Title: LOC100280334 (H(+)-exporting diphosphatase), Zea mays [B8A390]

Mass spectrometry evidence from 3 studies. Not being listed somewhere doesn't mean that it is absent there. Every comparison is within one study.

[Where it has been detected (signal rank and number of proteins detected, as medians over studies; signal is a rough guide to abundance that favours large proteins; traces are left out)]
• root  rank 1100 of 3700 (2 studies, 970 to 1300)

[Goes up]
• drought (40% field capacity) vs ambient moisture (80% field capacity), both with autoclaved inoculum — roots of greenhouse-grown maize plants inoculated with Andropogon virginicus soil rhizobiota — 1.8-fold (n=3)

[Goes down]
• Herbaspirillum seropedicae HRC54 inoculation vs uninoculated — roots of maize seedlings (var. Dekalb 7815) grown in CaCl2 solution — 2.3-fold (n=3)